SM 22:1;O3

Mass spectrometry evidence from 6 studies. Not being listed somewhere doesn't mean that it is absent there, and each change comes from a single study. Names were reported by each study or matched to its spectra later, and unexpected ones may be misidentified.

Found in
  blood serum (Homo sapiens): 1 study
  blood plasma (Homo sapiens): 1 study
  liver (Mus musculus): 1 study
  mPDAC1 cells (Mus musculus): 1 study
  pancreatic tumor cancer cells (Mus musculus): 1 study
  pancreatic cancer cells (Mus musculus): 1 study
  blood plasma (Rattus norvegicus): 1 study
  blood serum (Rattus norvegicus): 1 study

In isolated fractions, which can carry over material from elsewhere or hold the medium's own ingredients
  endometrial mesenchymal stem cells, culture medium (Homo sapiens): 1 study

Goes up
  lipid-depleted vs lipid-replete serum, in RPMI [KrasG12D; Trp53-null mouse pancreatic ductal adenocarcinoma cells (mPDAC1) cultured in RPMI-1640]: 2.1-fold (n=3)
  lipid-depleted vs lipid-replete serum, in TIFM [KrasG12D; Trp53-null mouse pancreatic ductal adenocarcinoma cells (mPDAC1) cultured in TIFM]: 2.6-fold (n=3)